Title: GAN, Gigaxonin in Sus scrofa [A0A5G2QGY3]

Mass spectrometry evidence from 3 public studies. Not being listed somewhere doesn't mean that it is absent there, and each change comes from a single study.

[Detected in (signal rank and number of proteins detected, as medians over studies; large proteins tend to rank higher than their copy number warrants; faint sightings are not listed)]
* stomach pylorus	rank 1900 of 3000 (1 study)
* distal colon	rank 2200 of 3200 (1 study)
* pancreatic ductal organoids	rank 4000 of 8300 (1 study)
* pancreas	rank 3900 of 6000 (1 study)